Title: Splicing factor 3b subunit 1 (SF3B1), Sus scrofa

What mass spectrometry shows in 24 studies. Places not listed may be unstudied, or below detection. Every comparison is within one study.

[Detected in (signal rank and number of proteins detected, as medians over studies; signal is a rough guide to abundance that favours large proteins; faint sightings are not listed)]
- granulosa cells [no. 210 of 3700 (2 studies, 170 to 250)]
- endometrium [no. 290 of 5100 (1 study)]
- anterior pituitary cells [no. 480 of 6400 (1 study)]
- pancreatic ductal organoids [no. 570 of 8300 (1 study)]
- airway leukocytes [no. 360 of 2400 (1 study)]
- pituitary gland [no. 680 of 6400 (1 study)]
- peripheral blood mononuclear cells [no. 480 of 2800 (1 study)]
- ileum [no. 640 of 3300 (1 study)]
- IPEC-J2 cells (Sus scrofa with Salmonella enterica) [no. 520 of 2100 (1 study)]
- kidney [no. 660 of 3300 (1 study)]
- lung lower lobe [no. 690 of 3200 (1 study)]
- lung upper lobe [no. 690 of 2900 (1 study)]
- IPEC-J2 cells [no. 710 of 2000 (1 study)]
- duodenum [no. 970 of 3500 (1 study)]
- distal colon [no. 950 of 3200 (1 study)]
- lung [no. 1100 of 4200 (2 studies, 620 to 1600)]
- left atrium [no. 1300 of 5200 (1 study)]
- jejunum [no. 1100 of 3500 (1 study)]
- right atrium [no. 1400 of 5200 (1 study)]
- pancreas [no. 1500 of 6500 (2 studies, 1300 to 1800)]
- liver [no. 1500 of 5600 (1 study)]
- right ventricle [no. 1400 of 5000 (1 study)]
- left ventricle [no. 1400 of 5000 (1 study)]
- cecum [no. 1200 of 3500 (1 study)]
- lung [no. 1100 of 2800 (2 studies, 390 to 1800)]
- stomach pylorus [no. 1200 of 3000 (1 study)]
- artery [no. 1000 of 2100 (1 study)]
- breast [no. 1100 of 2200 (1 study)]
- glomerulus [no. 880 of 1400 (1 study)]
- oocytes [no. 1000 of 1700 (1 study)]
- stomach fundus [no. 1300 of 2400 (1 study)]
- proximal colon [no. 2300 of 3500 (1 study)]
- caudate nucleus [no. 2800 of 5100 (1 study)]
- cerebral cortex [no. 2700 of 4600 (1 study)]

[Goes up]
- skeletal muscle (tibialis cranialis) of 3.5-month-old pigs; Duchenne muscular dystrophy model (DMD exon 52 deletion) vs wild type: 1.7-fold (n=3)